**Uncharacterized protein YxjH (yxjH), Bacillus subtilis**

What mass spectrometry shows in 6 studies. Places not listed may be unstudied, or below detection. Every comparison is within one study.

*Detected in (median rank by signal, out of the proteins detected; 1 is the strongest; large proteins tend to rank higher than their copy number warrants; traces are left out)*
* pellicle biofilm: rank 100 of 2500 (1 study)
* cultured cells: rank 740 of 1700 (4 studies, 250 to 1500)

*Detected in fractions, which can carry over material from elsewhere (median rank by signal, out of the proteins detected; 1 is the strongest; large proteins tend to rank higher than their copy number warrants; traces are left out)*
* cultured cells, cytosol: rank 230 of 1100 (1 study)

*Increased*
* transition phase vs late exponential phase, wild type, in Bacillus subtilis 168 cells grown in LB: 2.5× (n=4)
* transition phase vs late exponential phase, ymcA deletion, in Bacillus subtilis 168 cells grown in LB: 3× (n=4)
* 20 h vs 8 h of biofilm growth, in pellicle biofilm of Bacillus subtilis NCIB 3610: 1.7× (n=3)

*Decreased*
* 1 mM diamide for 1 h vs untreated control, in cytosolic proteins of Bacillus subtilis 168 trp+ grown in Belitsky minimal medium: 8.2× (n=3)
* ymcA deletion vs wild type, late exponential phase, in Bacillus subtilis 168 cells grown in LB: 3.2× (n=4)